Phosphatidylcholine species in human umbilical vein endothelial cells 96 hours after HCMV infection

Subconfluent primary human umbilical vein endothelial cells grown in 10% fetal bovine serum were infected with human cytomegalovirus (HCMV) strain TB40/E and harvested at 96 hours post-infection. Endothelial cells support lytic HCMV replication in the body and in culture, though they yield less virus than fibroblasts. The lipids measured are host phosphatidylcholines (PCs), named by total tail carbons and double bonds.

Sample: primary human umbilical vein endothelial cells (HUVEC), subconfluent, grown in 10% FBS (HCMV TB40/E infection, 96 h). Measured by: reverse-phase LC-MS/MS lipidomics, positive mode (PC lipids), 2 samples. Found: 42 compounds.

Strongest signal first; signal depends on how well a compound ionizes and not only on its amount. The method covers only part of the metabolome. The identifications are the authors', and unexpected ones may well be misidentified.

PC 32:1; PC 34:1; PC 36:2; PC 34:2; PC 36:1; PC 30:0; PC 32:0; PC 32:2; PC 36:3; PC 38:3; PC 36:4; PC 38:5; PC 34:3; PC 38:4; PC 34:0; PC 40:4.
PC 40:3; PC 38:1; PC 40:5; PC 38:6; PC 28:1; PC 36:5; PC 40:2; PC 34:4; PC 40:7; PC 42:4; PC 42:3; PC 42:5; PC 42:2; PC 42:6; PC 42:1; PC 44:2.
PC 44:5; PC 44:1; PC 44:6; PC 46:2; PC 46:5; PC 46:4; PC 46:3; PC 48:4; PC 48:5; PC 48:6.

PC 32:1 and PC 34:1 give the strongest signal, followed by PC 36:2 and PC 34:2. Very long chain species with 44 to 48 carbons are present only at trace levels. Each culture was extracted as duplicate wells, so the replicates are not all independent samples.